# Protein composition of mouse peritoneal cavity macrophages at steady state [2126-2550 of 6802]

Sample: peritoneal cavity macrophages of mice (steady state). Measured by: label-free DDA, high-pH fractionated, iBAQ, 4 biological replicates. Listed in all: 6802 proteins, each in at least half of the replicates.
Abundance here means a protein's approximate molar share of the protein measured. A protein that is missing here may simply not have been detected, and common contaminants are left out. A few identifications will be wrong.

Nuclear protein localization protein 4 homolog (Nploc4): 32 ppm; Trafficking protein particle complex subunit 4 (Trappc4): 32 ppm; Cyclin-G-associated kinase (Gak): 32 ppm; Growth arrest-specific protein 7 (Gas7): 32 ppm; Rho GTPase-activating protein 30 (Arhgap30): 32 ppm; WASH complex subunit 2 (Washc2): 32 ppm; Bone marrow stromal antigen 2 (Bst2): 32 ppm; Small ribosomal subunit protein uS17m (Mrps17): 32 ppm; SEC23-interacting protein (Sec23ip): 32 ppm; Nucleolar protein 16 (Nop16): 32 ppm; Neurolysin, mitochondrial (Nln): 32 ppm; Exportin-7 (Xpo7): 32 ppm; BOS complex subunit NOMO1 (Nomo1): 32 ppm; Proteasomal ubiquitin receptor ADRM1 (Adrm1): 32 ppm; Regulator of microtubule dynamics protein 1 (Rmdn1): 32 ppm; Sorting and assembly machinery component 50 homolog (Samm50): 32 ppm; Derlin-2 (Derl2): 32 ppm; GDH/6PGL endoplasmic bifunctional protein (H6pd): 32 ppm; ORM1-like protein 2 (Ormdl2): 32 ppm; Antigen peptide transporter 1 (Tap1): 32 ppm; Exosome complex component RRP46 (Exosc5): 32 ppm; Trafficking protein particle complex subunit 1 (Trappc1): 32 ppm; U4/U6 small nuclear ribonucleoprotein Prp3 (Prpf3): 32 ppm; Exocyst complex component 2 (Exoc2): 31 ppm; Pre-mRNA-processing factor 40 homolog A (Prpf40a): 31 ppm; Switch-associated protein 70 (Swap70): 31 ppm; Gamma-soluble NSF attachment protein (Napg): 31 ppm; Heat shock factor-binding protein 1 (Hsbp1): 31 ppm; PHD finger-like domain-containing protein 5A (Phf5a): 31 ppm.
Casein kinase II subunit alpha' (Csnk2a2): 31 ppm; Golgin B1 (Golgb1): 31 ppm; Serine/threonine-protein phosphatase 4 catalytic subunit (Ppp4c): 31 ppm; Phospholipid-transporting ATPase 11C (Atp11c): 31 ppm; Vacuolar protein sorting-associated protein VTA1 homolog (Vta1): 31 ppm; FXYD domain-containing ion transport regulator 5 (Fxyd5): 31 ppm; Tumor necrosis factor receptor superfamily member 5 (Cd40): 31 ppm; Transcription and mRNA export factor ENY2 (Eny2): 31 ppm; Tubulin alpha-4A chain (Tuba4a): 31 ppm; Thioredoxin domain-containing protein 9 (Txndc9): 31 ppm; Cytoplasmic dynein 1 light intermediate chain 2 (Dync1li2): 31 ppm; WASH complex subunit 5 (Washc5): 31 ppm; Iron-sulfur cluster assembly 2 homolog, mitochondrial (Isca2): 31 ppm; Short-chain dehydrogenase/reductase 3 (Dhrs3): 31 ppm; Glycerol-3-phosphate phosphatase (Pgp): 31 ppm; Serine hydrolase RBBP9 (Rbbp9): 31 ppm; Protein FAM234A (Fam234a): 31 ppm; Phosphatidylinositol-glycan-specific phospholipase D (Gpld1): 31 ppm; Calcium homeostasis modulator protein 2 (Calhm2): 31 ppm; Coagulation factor V (F5): 31 ppm; Killer cell lectin-like receptor 2 (Klra2): 31 ppm; Ubiquitin carboxyl-terminal hydrolase 7 (Usp7): 31 ppm; Mitochondrial proton/calcium exchanger protein (Letm1): 31 ppm; Methylosome subunit pICln (Clns1a): 31 ppm; TRAF-interacting protein with FHA domain-containing protein A (Tifa): 31 ppm; GA-binding protein alpha chain (Gabpa): 31 ppm; COMM domain-containing protein 1 (Commd1): 31 ppm; Protein CLN8 (Cln8): 31 ppm; Long-chain-fatty-acid--CoA ligase 5 (Acsl5): 31 ppm.
Very long chain fatty acid elongase 5 (Elovl5): 31 ppm; Coiled-coil domain-containing protein 134 (Ccdc134): 31 ppm; Aldo-keto reductase family 1 member B7 (Akr1b7): 30 ppm; Protein phosphatase 1H (Ppm1h): 30 ppm; Pinin (Pnn): 30 ppm; GIT ArfGAP 2 (Git2): 30 ppm; N-alpha-acetyltransferase 10 (Naa10): 30 ppm; Prolyl 4-hydroxylase subunit alpha-1 (P4ha1): 30 ppm; NHL repeat-containing protein 3 (Nhlrc3): 30 ppm; Emerin (Emd): 30 ppm; Large ribosomal subunit protein mL41 (Mrpl41): 30 ppm; Mitochondrial Rho GTPase 1 (Rhot1): 30 ppm; Macrophage-expressed gene 1 protein (Mpeg1): 30 ppm; Ubiquitin carboxyl-terminal hydrolase 3 (Usp3): 30 ppm; Lysosomal acid lipase/cholesteryl ester hydrolase (Lipa): 30 ppm; Thioredoxin reductase-like selenoprotein T (Selenot): 30 ppm; Eukaryotic translation initiation factor 4 gamma 2 (Eif4g2): 30 ppm; Flotillin-1 (Flot1): 30 ppm; Protein tyrosine phosphatase type IVA 2 (Ptp4a2): 30 ppm; Syntaxin-3 (Stx3): 30 ppm; Oxaloacetate tautomerase Fahd2a, mitochondrial (Fahd2a): 30 ppm; Protein unc-13 homolog D (Unc13d): 30 ppm; Beta-2-syntrophin (Sntb2): 30 ppm; Glycogen synthase kinase-3 beta (Gsk3b): 30 ppm; Stabilin-1 (Stab1): 30 ppm; Charged multivesicular body protein 2b (Chmp2b): 30 ppm; Exosome complex component RRP4 (Exosc2): 30 ppm; DnaJ homolog subfamily A member 3, mitochondrial (Dnaja3): 30 ppm; Guanylate kinase (Guk1): 30 ppm.
Exocyst complex component 3 (Exoc3): 30 ppm; Phosphatidylinositol 4-kinase type 2-alpha (Pi4k2a): 30 ppm; Importin subunit alpha-3 (Kpna4): 30 ppm; Exocyst complex component 8 (Exoc8): 30 ppm; Ubiquitin-conjugating enzyme E2 R2 (Ube2r2): 30 ppm; DNA-directed RNA polymerase II subunit RPB7 (Polr2g): 30 ppm; Sorting nexin-18 (Snx18): 30 ppm; Phosphoacetylglucosamine mutase (Pgm3): 30 ppm; UPF0235 protein C15orf40 homolog (Q9CRC3): 30 ppm; Microtubule-associated protein RP/EB family member 2 (Mapre2): 30 ppm; Protein FAM162A (Fam162a): 29 ppm; TBC1 domain family member 5 (Tbc1d5): 29 ppm; Cingulin-like protein 1 (Cgnl1): 29 ppm; Band 4.1-like protein 2 (Epb41l2): 29 ppm; Charged multivesicular body protein 1B2 (Chmp1b2): 29 ppm; Apoptotic chromatin condensation inducer in the nucleus (Acin1): 29 ppm; ADP-ribosylation factor-like protein 11 (Arl11): 29 ppm; Importin subunit alpha-7 (Kpna6): 29 ppm; Transcription elongation regulator 1 (Tcerg1): 29 ppm; N-acetylgalactosamine-6-sulfatase (Galns): 29 ppm; Surfeit locus protein 6 (Surf6): 29 ppm; Neurabin-2 (Ppp1r9b): 29 ppm; COX assembly mitochondrial protein homolog (Cmc1): 29 ppm; Carbonyl reductase [NADPH] 3 (Cbr3): 29 ppm; Ubiquitin carboxyl-terminal hydrolase 9X (Usp9x): 29 ppm; Schlafen family member 1 (Slfn1): 29 ppm; Nesprin-3 (Syne3): 29 ppm; Inositol 1,4,5-triphosphate receptor associated 2 (Irag2): 29 ppm; BolA-like protein 1 (Bola1): 29 ppm.
Ataxin-3 (Atxn3): 29 ppm; Protein farnesyltransferase/geranylgeranyltransferase type-1 subunit alpha (Fnta): 29 ppm; ADP-ribosylation factor-like protein 2 (Arl2): 29 ppm; Pre-mRNA-splicing factor 38A (Prpf38a): 29 ppm; STARD3 N-terminal-like protein (Stard3nl): 29 ppm; Craniofacial development protein 1 (Cfdp1): 29 ppm; Phosphatidylinositol 5-phosphate 4-kinase type-2 alpha (Pip4k2a): 29 ppm; Short/branched chain specific acyl-CoA dehydrogenase, mitochondrial (Acadsb): 29 ppm; DNA-directed RNA polymerase II subunit RPB2 (Polr2b): 29 ppm; Polyadenylate-binding protein-interacting protein 1 (Paip1): 29 ppm; GPI-anchor transamidase component PIGS (Pigs): 29 ppm; Cullin-3 (Cul3): 29 ppm; Sp110 nuclear body protein (Sp110): 29 ppm; 5-hydroxymethyl-dUMP N-hydrolase (Dnph1): 29 ppm; Arf-GAP with Rho-GAP domain, ANK repeat and PH domain-containing protein 1 (Arap1): 29 ppm; Cyclin-dependent kinase 5 (Cdk5): 29 ppm; Vitamin K epoxide reductase complex subunit 1-like protein 1 (Vkorc1l1): 29 ppm; ER membrane protein complex subunit 6 (Emc6): 29 ppm; Protein diaphanous homolog 2 (Diaph2): 29 ppm; Tumor necrosis factor receptor type 1-associated DEATH domain protein (Tradd): 28 ppm; Formin-binding protein 1 (Fnbp1): 28 ppm; Lysophospholipase-like protein 1 (Lyplal1): 28 ppm; ER membrane protein complex subunit 1 (Emc1): 28 ppm; Leucine-rich HEV glycoprotein (Lrg1): 28 ppm; 26S proteasome non-ATPase regulatory subunit 10 (Psmd10): 28 ppm; 5-formyltetrahydrofolate cyclo-ligase (Mthfsl): 28 ppm; Max-like protein X (Mlx): 28 ppm; Protein FAM3C (Fam3c): 28 ppm; Active breakpoint cluster region-related protein (Abr): 28 ppm.
ATP-dependent RNA helicase DDX3X (Ddx3x/D1Pas1): 28 ppm; Rho guanine nucleotide exchange factor TIAM2 (Tiam2): 28 ppm; Hepatocyte growth factor-regulated tyrosine kinase substrate (Hgs): 28 ppm; Chromodomain-helicase-DNA-binding protein 4 (Chd4): 28 ppm; Nuclear cap-binding protein subunit 1 (Ncbp1): 28 ppm; RWD domain-containing protein 1 (Rwdd1): 28 ppm; Very-long-chain (3R)-3-hydroxyacyl-CoA dehydratase 3 (Hacd3): 28 ppm; Homeodomain-interacting protein kinase 1 (Hipk1): 28 ppm; Splicing factor 3B subunit 4 (Sf3b4): 28 ppm; Protein Hook homolog 3 (Hook3): 28 ppm; Serine/arginine-rich splicing factor 4 (Srsf4): 28 ppm; Mitochondrial import inner membrane translocase subunit Tim10 B (Timm10b): 28 ppm; Biogenesis of lysosome-related organelles complex 1 subunit 5 (Bloc1s5): 28 ppm; Ral GTPase-activating protein subunit beta (Ralgapb): 28 ppm; Nucleolysin TIAR (Tial1): 28 ppm; Exocyst complex component 4 (Exoc4): 28 ppm; Melanoma inhibitory activity protein 2 (Mia2): 28 ppm; Cytokine-like nuclear factor N-PAC (Glyr1): 28 ppm; Grancalcin (Gca): 28 ppm; Uroporphyrinogen decarboxylase (Urod): 28 ppm; Oxysterol-binding protein 1 (Osbp): 28 ppm; Myotubularin (Mtm1): 28 ppm; Transformer-2 protein homolog alpha (Tra2a): 28 ppm; Tyrosine-protein phosphatase non-receptor type 7 (Ptpn7): 28 ppm; Protein phosphatase 1 regulatory subunit 12C (Ppp1r12c): 28 ppm; Cytosolic 5'-nucleotidase 3A (Nt5c3a): 28 ppm; Regulator of G-protein signaling 14 (Rgs14): 28 ppm; FAD-linked sulfhydryl oxidase ALR (Gfer): 28 ppm; Protein XRP2 (Rp2): 28 ppm.
Biogenesis of lysosome-related organelles complex 1 subunit 3 (Bloc1s3): 28 ppm; Flavin-containing monooxygenase 5 (Fmo5): 27 ppm; Rho GTPase-activating protein 25 (Arhgap25): 27 ppm; Transmembrane 6 superfamily member 1 (Tm6sf1): 27 ppm; Pre-mRNA-processing factor 6 (Prpf6): 27 ppm; Extended synaptotagmin-2 (Esyt2): 27 ppm; Golgi-associated plant pathogenesis-related protein 1 (Glipr2): 27 ppm; Zinc finger protein ZPR1 (Zpr1): 27 ppm; ER membrane protein complex subunit 3 (Emc3): 27 ppm; Pantetheinase (Vnn1): 27 ppm; MOB kinase activator 2 (Mob2): 27 ppm; GEM-interacting protein (Gmip): 27 ppm; Nucleotide exchange factor SIL1 (Sil1): 27 ppm; Ketohexokinase (Khk): 27 ppm; Protein phosphatase 1 regulatory subunit 14B (Ppp1r14b): 27 ppm; Target of Myb1 membrane trafficking protein (Tom1): 27 ppm; Sorting nexin-8 (Snx8): 27 ppm; Exosome complex component RRP45 (Exosc9): 27 ppm; Lipoma-preferred partner homolog (Lpp): 27 ppm; Choline/ethanolamine kinase (Chkb): 27 ppm; Protein OS-9 (Os9): 27 ppm; Dihydroorotate dehydrogenase (quinone), mitochondrial (Dhodh): 27 ppm; CD81 antigen (Cd81): 27 ppm; Polymerase delta-interacting protein 3 (Poldip3): 27 ppm; Vacuolar protein sorting-associated protein 28 homolog (Vps28): 27 ppm; Metalloproteinase inhibitor 2 (Timp2): 27 ppm; High affinity immunoglobulin gamma Fc receptor I (Fcgr1): 27 ppm; Coiled-coil domain-containing protein 12 (Ccdc12): 27 ppm; Nucleoplasmin-3 (Npm3): 27 ppm.
Ribosomal protein S6 kinase alpha-4 (Rps6ka4): 27 ppm; Ubiquitin-conjugating enzyme E2 Z (Ube2z): 27 ppm; Gamma-aminobutyric acid receptor-associated protein-like 2 (Gabarapl2): 27 ppm; Splicing factor 3A subunit 2 (Sf3a2): 27 ppm; Oxysterol-binding protein-related protein 9 (Osbpl9): 27 ppm; Dual adapter for phosphotyrosine and 3-phosphotyrosine and 3-phosphoinositide (Dapp1): 27 ppm; Dynactin subunit 5 (Dctn5): 27 ppm; Peptidyl-prolyl cis-trans isomerase FKBP8 (Fkbp8): 27 ppm; Cytosolic iron-sulfur assembly component 2B (Ciao2b): 27 ppm; SPRY domain-containing protein 7 (Spryd7): 27 ppm; ADP-ribosylation factor GTPase-activating protein 2 (Arfgap2): 27 ppm; Exosome complex component RRP40 (Exosc3): 27 ppm; cAMP-dependent protein kinase type II-alpha regulatory subunit (Prkar2a): 27 ppm; Vacuolar protein sorting-associated protein 18 homolog (Vps18): 27 ppm; BET1 homolog (Bet1): 27 ppm; Dynactin subunit 4 (Dctn4): 27 ppm; EARP and GARP complex-interacting protein 1 (Eipr1): 27 ppm; DNA damage-regulated autophagy modulator protein 2 (Dram2): 27 ppm; Importin-7 (Ipo7): 27 ppm; Proteasome assembly chaperone 4 (Psmg4): 27 ppm; 3-ketodihydrosphingosine reductase (Kdsr): 27 ppm; General transcription factor II-I (Gtf2i): 27 ppm; Succinate dehydrogenase [ubiquinone] cytochrome b small subunit, mitochondrial (Sdhd): 27 ppm; Lymphocyte antigen 86 (Ly86): 26 ppm; Presequence protease, mitochondrial (Pitrm1): 26 ppm; Rho GTPase activating protein 9 (Arhgap9): 26 ppm; Interferon-induced, double-stranded RNA-activated protein kinase (Eif2ak2): 26 ppm; Arylsulfatase G (Arsg): 26 ppm; DnaJ homolog subfamily C member 7 (Dnajc7): 26 ppm.
Leucine-rich repeat-containing protein 57 (Lrrc57): 26 ppm; ER membrane protein complex subunit 4 (Emc4): 26 ppm; ADP-ribose glycohydrolase MACROD1 (Macrod1): 26 ppm; Protein SSXT (Ss18): 26 ppm; Immunoglobulin heavy constant mu (Ighm): 26 ppm; Ceramide synthase 2 (Cers2): 26 ppm; Charged multivesicular body protein 1a (Chmp1a): 26 ppm; DnaJ homolog subfamily B member 6 (Dnajb6): 26 ppm; Nuclear pore complex protein Nup155 (Nup155): 26 ppm; Receptor-type tyrosine-protein phosphatase eta (Ptprj): 26 ppm; DNA fragmentation factor subunit alpha (Dffa): 26 ppm; Cysteine desulfurase (Nfs1): 26 ppm; Growth hormone-inducible transmembrane protein (Ghitm): 26 ppm; E3 ubiquitin-protein ligase RNF13 (Rnf13): 26 ppm; Type 1 phosphatidylinositol 4,5-bisphosphate 4-phosphatase (Pip4p1): 26 ppm; Transmembrane emp24 domain-containing protein 1 (Tmed1): 26 ppm; CD302 antigen (Cd302): 26 ppm; Myelin basic protein (Mbp): 26 ppm; Optic atrophy 3 protein homolog (Opa3): 26 ppm; Pyridoxal-dependent decarboxylase domain-containing protein 1 (Pdxdc1): 26 ppm; Neuronal membrane glycoprotein M6-a (Gpm6a): 26 ppm; Peptidyl-prolyl cis-trans isomerase G (Ppig): 26 ppm; Choline-phosphate cytidylyltransferase A (Pcyt1a): 26 ppm; Friend leukemia integration 1 transcription factor (Fli1): 26 ppm; Spliceosome associated factor 3, U4/U6 recycling protein (Sart3): 26 ppm; Cytochrome c oxidase assembly factor 4 homolog, mitochondrial (COA4): 26 ppm; Kinesin-like protein (Kif13b): 26 ppm; Coatomer subunit gamma-2 (Copg2): 25 ppm; Z-DNA-binding protein 1 (Zbp1): 25 ppm.
Rab-like protein 6 (Rabl6): 25 ppm; Rho GTPase activating protein 4 (Arhgap4): 25 ppm; COP9 signalosome complex subunit 6 (Cops6): 25 ppm; MICOS complex subunit Mic26 (Apoo): 25 ppm; CD9 antigen (Cd9): 25 ppm; Ribose-phosphate pyrophosphokinase 1 (Prps1): 25 ppm; DnaJ homolog subfamily B member 1 (Dnajb1): 25 ppm; Long-chain-fatty-acid--CoA ligase 4 (Acsl4): 25 ppm; Endoplasmic reticulum transmembrane helix translocase (Atp13a1): 25 ppm; 11-beta-hydroxysteroid dehydrogenase 1 (Hsd11b1): 25 ppm; Cyclin-dependent kinase 4 (Cdk4): 25 ppm; Sulfotransferase (Sult1a1): 25 ppm; Leucine-rich melanocyte differentiation-associated protein (Lrmda): 25 ppm; Probable ATP-dependent RNA helicase DDX23 (Ddx23): 25 ppm; Microtubule-actin cross-linking factor 1, isoforms 1/2/3/4 (Macf1): 25 ppm; Solute carrier family 66 member 3 (Slc66a3): 25 ppm; Transcription initiation factor IIA subunit 1 (Gtf2a1): 25 ppm; Immunoglobulin-binding protein 1 (Igbp1): 25 ppm; mRNA turnover protein 4 homolog (Mrto4): 25 ppm; Vacuolar-sorting protein SNF8 (Snf8): 25 ppm; Terminal nucleotidyltransferase 5A (Tent5a): 25 ppm; E3 UFM1-protein ligase 1 (Ufl1): 25 ppm; Prostaglandin E synthase (Ptges): 25 ppm; 5'-AMP-activated protein kinase subunit beta-1 (Prkab1): 25 ppm; Phosphatidylinositol 3,4,5-trisphosphate 5-phosphatase 1 (Inpp5d): 25 ppm; Reticulocalbin-2 (Rcn2): 25 ppm; Nucleoporin p58/p45 (Nup58): 25 ppm; DNA-directed RNA polymerases I, II, and III subunit RPABC3 (Polr2h): 25 ppm; Complement component C1q receptor (Cd93): 25 ppm.
Macrophage mannose receptor 1 (Mrc1): 24 ppm; Peptidase inhibitor 16 (Pi16): 24 ppm; Peptidyl-prolyl cis-trans isomerase FKBP11 (Fkbp11): 24 ppm; NEDD8 ultimate buster 1 (Nub1): 24 ppm; Dipeptidase 2 (Dpep2): 24 ppm; MORF4 family-associated protein 1 (Mrfap1): 24 ppm; Type-1 angiotensin II receptor-associated protein (Agtrap): 24 ppm; Diphosphoinositol polyphosphate phosphohydrolase 1 (Nudt3): 24 ppm; Putative peptidyl-tRNA hydrolase PTRHD1 (Ptrhd1): 24 ppm; Phosphoribosyl pyrophosphate synthase-associated protein 1 (Prpsap1): 24 ppm; Serine/threonine-protein kinase Nek9 (Nek9): 24 ppm; Signal transducer and transcription activator 6 (Stat6): 24 ppm; Importin-4 (Ipo4): 24 ppm; Large ribosomal subunit protein uL30-like 1 (Rpl7l1): 24 ppm; Nuclear pore complex protein Nup98-Nup96 (Nup98): 24 ppm; Phosphatidylcholine transfer protein (Pctp): 24 ppm; COP9 signalosome complex subunit 3 (Cops3): 24 ppm; Mapk-regulated corepressor-interacting protein 1 (Mcrip1): 24 ppm; Vacuolar protein sorting-associated protein 11 homolog (Vps11): 24 ppm; Complement factor D (Cfd): 24 ppm; THO complex subunit 6 homolog (Thoc6): 24 ppm; Fatty acid-binding protein, heart (Fabp3): 24 ppm; General transcription factor IIF subunit 1 (Gtf2f1): 24 ppm; SLIT-ROBO Rho GTPase-activating protein 2 (Srgap2): 24 ppm; Docking protein 1 (Dok1): 24 ppm; Stromal interaction molecule 1 (Stim1): 24 ppm; Heterogeneous nuclear ribonucleoprotein H3 (Hnrnph3): 24 ppm; DNA-directed RNA polymerase II subunit RPB11 (Polr2j): 24 ppm; Ufm1-specific protease 2 (Ufsp2): 24 ppm.
Thioredoxin reductase 2, mitochondrial (Txnrd2): 24 ppm; Isoaspartyl peptidase/L-asparaginase (Asrgl1): 24 ppm; Zinc transporter 7 (Slc30a7): 24 ppm; Caspase-6 (Casp6): 24 ppm; Replication protein A 14 kDa subunit (Rpa3): 24 ppm; Caveolin-1 (Cav1): 24 ppm; Endoplasmic reticulum metallopeptidase 1 (Ermp1): 24 ppm; Heme-binding protein 1 (Hebp1): 24 ppm; Exosome complex component CSL4 (Exosc1): 24 ppm; Uncharacterized protein KIAA0513 (Kiaa0513): 24 ppm; Alpha-mannosidase 2C1 (Man2c1): 24 ppm; NADPH:adrenodoxin oxidoreductase, mitochondrial (Fdxr): 24 ppm; Regulator of G-protein signaling 19 (Rgs19): 24 ppm; U4/U6 small nuclear ribonucleoprotein Prp31 (Prpf31): 24 ppm; Endoplasmic reticulum-Golgi intermediate compartment protein 3 (Ergic3): 24 ppm; Ubiquitin carboxyl-terminal hydrolase 4 (Usp4): 24 ppm; Golgi SNAP receptor complex member 2 (Gosr2): 24 ppm; Transcription elongation factor SPT6 (Supt6h): 24 ppm; U2 snRNP-associated SURP motif-containing protein (U2surp): 24 ppm; Flap endonuclease 1 (Fen1): 24 ppm; Hsp70-binding protein 1 (Hspbp1): 24 ppm; NEDD8-activating enzyme E1 catalytic subunit (Uba3): 24 ppm; DNA-directed RNA polymerase II subunit RPB9 (Polr2i): 23 ppm; RAC-alpha serine/threonine-protein kinase (Akt1): 23 ppm; Cytohesin-1 (Cyth1): 23 ppm; Dynactin subunit 6 (Dctn6): 23 ppm; Small COPII coat GTPase SAR1B (Sar1b): 23 ppm; WASH complex subunit 4 (Washc4): 23 ppm; Nuclear transcription factor Y subunit gamma (Nfyc): 23 ppm.
Large proline-rich protein BAG6 (Bag6): 23 ppm; COMM domain-containing protein 8 (Commd8): 23 ppm; Leucine-rich repeat and calponin homology domain-containing protein 4 (Lrch4): 23 ppm; GTP-binding protein 4 (Gtpbp4): 23 ppm; E3 ubiquitin-protein ligase ARIH1 (Arih1): 23 ppm; Rho-associated protein kinase 1 (Rock1): 23 ppm; Delta-1-pyrroline-5-carboxylate dehydrogenase, mitochondrial (Aldh4a1): 23 ppm; Transcription factor PU.1 (Spi1): 23 ppm; Protein THEMIS2 (Themis2): 23 ppm; Enhancer of mRNA-decapping protein 4 (Edc4): 23 ppm; Tyrosine-protein phosphatase non-receptor type 11 (Ptpn11): 23 ppm; Interferon-inducible GTPase 1 (Iigp1): 23 ppm; Tyrosine-protein kinase BAZ1B (Baz1b): 23 ppm; BLOC-1-related complex subunit 6 (Borcs6): 23 ppm; Large ribosomal subunit protein mL51 (Mrpl51): 23 ppm; Outer mitochondrial transmembrane helix translocase (Atad1): 23 ppm; Phosphoribosyl pyrophosphate synthase-associated protein 2 (Prpsap2): 23 ppm; Echinoderm microtubule-associated protein-like 4 (Eml4): 23 ppm; TBC1 domain family member 15 (Tbc1d15): 23 ppm; Coiled-coil domain-containing protein 25 (Ccdc25): 23 ppm; Plastin-3 (Pls3): 23 ppm; DENN domain-containing protein 4C (Dennd4c): 23 ppm; Alanyl-tRNA editing protein Aarsd1 (Aarsd1): 23 ppm; PDZ and LIM domain protein 4 (Pdlim4): 23 ppm; Zinc finger protein-like 1 (Zfpl1): 23 ppm; Vam6/Vps39-like protein (Vps39): 23 ppm; Vinexin (Sorbs3): 23 ppm; Receptor-interacting serine/threonine-protein kinase 3 (Ripk3): 23 ppm; Dynein light chain Tctex-type 3 (Dynlt3): 23 ppm.
Phosphoinositide 3-kinase regulatory subunit 4 (Pik3r4): 23 ppm; Lipase maturation factor 1 (Lmf1): 23 ppm; Transport and Golgi organization protein 1 homolog (Mia3): 23 ppm; Formin-like protein 1 (Fmnl1): 23 ppm; RING finger protein 141 (Rnf141): 23 ppm; Histone deacetylase 2 (Hdac2): 23 ppm; Protein-lysine N-trimethyltransferase SMYD5 (Smyd5): 23 ppm; LETM1 domain-containing protein 1 (Letmd1): 23 ppm; Sorting nexin-17 (Snx17): 23 ppm; Small ribosomal subunit protein mS23 (Mrps23): 23 ppm; DCC-interacting protein 13-beta (Appl2): 23 ppm; Exocyst complex component 1 (Exoc1): 23 ppm; Inositol polyphosphate 1-phosphatase (Inpp1): 22 ppm; Insulin-like growth factor 2 (Igf2): 22 ppm; SPARC (Sparc): 22 ppm; Rab GTPase-binding effector protein 2 (Rabep2): 22 ppm; Galactose mutarotase (Galm): 22 ppm; Alkyldihydroxyacetonephosphate synthase, peroxisomal (Agps): 22 ppm; Cytosolic phospholipase A2 (Pla2g4a): 22 ppm; Enolase-phosphatase E1 (Enoph1): 22 ppm; SWI/SNF-related matrix-associated actin-dependent regulator of chromatin subfamily D member 2 (Smarcd2): 22 ppm; Protein HEXIM1 (Hexim1): 22 ppm; TBC1 domain family member 2B (Tbc1d2b): 22 ppm; Lactadherin (Mfge8): 22 ppm; ATP-binding cassette sub-family F member 2 (Abcf2): 22 ppm; WASH complex subunit 3 (Washc3): 22 ppm; Tyrosine-protein phosphatase non-receptor type 12 (Ptpn12): 22 ppm; Serine palmitoyltransferase 1 (Sptlc1): 22 ppm; Exosome RNA helicase MTR4 (Mtrex): 22 ppm.
Interleukin-1 receptor-associated kinase 1 (Irak1): 22 ppm; CCR4-NOT transcription complex subunit 9 (Cnot9): 22 ppm; Peroxisomal N(1)-acetyl-spermine/spermidine oxidase (Paox): 22 ppm; Protein 4.1 (Epb41): 22 ppm; Basal cell adhesion molecule (Bcam): 22 ppm; Cleavage and polyadenylation specificity factor subunit 3 (Cpsf3): 22 ppm; Protein argonaute-2 (Ago2): 22 ppm; Transportin-3 (Tnpo3): 22 ppm; Serine/threonine-protein phosphatase 5 (Ppp5c): 22 ppm; Dual specificity mitogen-activated protein kinase kinase 4 (Map2k4): 22 ppm; Phosphofurin acidic cluster sorting protein 1 (Pacs1): 22 ppm; E3 SUMO-protein ligase RanBP2 (Ranbp2): 22 ppm; Protein Red (Ik): 22 ppm; N-acetyltaurine hydrolase (Pter): 22 ppm; Dehydrogenase/reductase SDR family member 7B (Dhrs7b): 22 ppm; Putative lipid scramblase CLPTM1 (Clptm1): 22 ppm; Multifunctional protein CAD (Cad): 22 ppm; 7-dehydrocholesterol reductase (Dhcr7): 22 ppm; Cytokine receptor-like factor 2 (Crlf2): 22 ppm.